Title: IFS2, 2-hydroxyisoflavanone synthase, Glycine max

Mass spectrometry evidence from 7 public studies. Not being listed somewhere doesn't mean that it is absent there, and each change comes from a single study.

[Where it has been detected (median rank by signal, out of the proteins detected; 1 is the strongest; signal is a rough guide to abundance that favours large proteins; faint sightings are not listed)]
root: #440 of 5500 (1 study)
radicle: #360 of 3100 (1 study)
alternative protein food: #720 of 4300 (1 study)
leaf: #900 of 4500 (2 studies, 680 to 1100)
tofu: #500 of 1300 (1 study)

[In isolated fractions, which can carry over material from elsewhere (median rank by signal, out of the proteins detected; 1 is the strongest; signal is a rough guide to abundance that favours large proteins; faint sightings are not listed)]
root nodule, mitochondria: #610 of 2600 (1 study)